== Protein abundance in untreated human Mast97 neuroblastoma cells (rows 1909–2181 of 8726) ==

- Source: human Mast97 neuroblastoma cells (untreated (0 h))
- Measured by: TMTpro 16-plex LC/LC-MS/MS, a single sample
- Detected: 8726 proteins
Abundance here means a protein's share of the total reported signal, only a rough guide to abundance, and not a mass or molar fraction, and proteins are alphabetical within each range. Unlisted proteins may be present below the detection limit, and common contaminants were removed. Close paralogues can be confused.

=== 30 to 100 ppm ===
AARS2; AATF; ABCF1; ABI2; ABR; ACOT1; ADD1; AFDN; AGPS.
AHCYL1; AKAP13; AKAP9; ANXA7; APEH; AQR; ARF4; ARHGAP17; ARL6IP5.
ARMC6; ARMT1; ARPC5L; ARRB2; ASCC1; ATL1; ATP6V0A1; B4DDB5 (Transcription initiation factor IIF subunit alpha); B4DLN1 (cDNA FLJ60124, highly similar to Mitochondrial dicarboxylate carrier).
B7Z6Q6 (Kinesin-like protein); BABAM1; BAG6; BAZ1A; BCL7A; BCR; BLM; BMS1; BOD1.
BOD1L1; BOLA2; BRD1; BRD4; BUB1B; CBX3; CCAR1; CCDC51; CCDC9.
CD47; CDC42EP4; CDK2; CDK5; CDV3; CEP131; CHAF1B; CIP2A; CLINT1.
CLP1; CMAS; CNOT10; COIL; CPLX1; CPNE1; CREBBP; CRIP2; CRK.
CTDP1; CTPS2; CTR9; CUL2; CUL5; DAG1; DBI; DCAKD; DCTN5.
DDC; DDX24; DDX54; DHX16; DHX29; DLG1; DNAJA1; DNAJB11; DNPH1.
DTD1; EARS2; ECHS1; ECPAS; EEA1; EIF2B5; EP300; ERC1; ERC2.
ERH; ESS2; FABP3; FANCI; FARSA; FBLL1; FIP1L1; FKBP3; FKBP7.
FNBP4; FXN; GAA; GATB; GNAQ; GNG5; GNL2; GNS; GOLGB1.
GOLIM4; GPATCH8; GPC2; GYG1; HDAC6; HIC2; HLTF; HMGB2; HTT.
IFIT5; ILKAP; IRF2BPL; ITSN1; KIF2C; LARP7; LCMT1; LEO1; LIAT1.
LTV1; LYPLAL1; MAIP1; MAPK13; MAPK8; MAPK9; MBOAT7; MCM3AP; MED12.
MESD; MID1IP1; MLH1; MORC2; MPST; MRI1; MRPL12; MRPL2; MRPL40.
MRPL46; MRPL49; MRPL9; MRPS27; MTR; MYCBP2; MYO5A; NAB2; NACAD.
NAPG; NCAPH2; NDC1; NDUFA7; NDUFB10; NDUFB3; NDUFC2; NDUFS4; NFKBIE.
NOL7; NOL9; NOVA1; NT5DC2; OSBPL1A; P2RX3; PALS2; PAPOLA; PDE5A.
PDHX; PDK3; PFAS; PGLS; PLCG1; PML; POGZ; POLN; POLR1A.
POLR2C; POLR2E; POLR2G; POLR2H; PPIG; PPP2R1B; PPP2R2A; PPP2R5C; PREPL.
PRPF31; PRPSAP2; PSMD12; PSMD4; PSMD9; PSME4; PTK2; PUM1; Q6ZSA6 (RING-type E3 ubiquitin transferase).
RAB39B; RAB5A; RAB5B; RALYL; RAMAC; RAP1A; RBM6; RBM8A; RCOR1.
RELA; RMDN1; RPF2; RPL26L1; RRP36; RSBN1; SAP30BP; SAR1B; SEC11C.
SEC23A; SEC23IP; SEC24A; SEC24C; SF3B6; SH3GL2; SH3GLB2; SLC27A4; SLC35A4.
SLC4A1AP; SLC9A3R1_72744856_401aa; SNX5; SOS1; SPAG9; SPTLC1; SRC; SRM; SRSF11.
STAT3; STK24; STT3B; TAF10; TCEAL3; TCEAL5; TECR; TERF2IP; TIGAR.
TKFC; TMA7; TMEM33; TMOD2; TOMM40; TOX4; TP53BP1; TRMT10C; TRRAP.
TUBGCP2; TUBGCP3; TXNDC12; UBE2C; UBE2S; UBL4A; UBQLN1; UFD1; UNC45A.
USP36; VSNL1; WASF2; WDR77; XPO7; ZC3H14; ZMYM2; ZNF24; ZNF318.
ZNF462; ZNF532; ZW10.